**Bos taurus MVD, Diphosphomevalonate decarboxylase**

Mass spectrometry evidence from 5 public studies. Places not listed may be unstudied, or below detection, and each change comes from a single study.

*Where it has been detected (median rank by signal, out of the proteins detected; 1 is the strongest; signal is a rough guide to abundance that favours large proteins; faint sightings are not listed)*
  MDBK cells (Bos taurus with Caprine alphaherpesvirus 1): rank 1100 of 3100 (1 study)
  MDBK cells: rank 1200 of 3100 (1 study)
  rumen epithelium: rank 1500 of 3000 (1 study)
  testis: rank 2400 of 4400 (1 study)
  kidney: rank 3600 of 5200 (1 study)

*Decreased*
  conventional differentiation medium vs undifferentiated myoblasts in myoblast medium [primary bovine myoblast lines derived from skeletal muscle and expanded in culture]: 2.2-fold (n=2)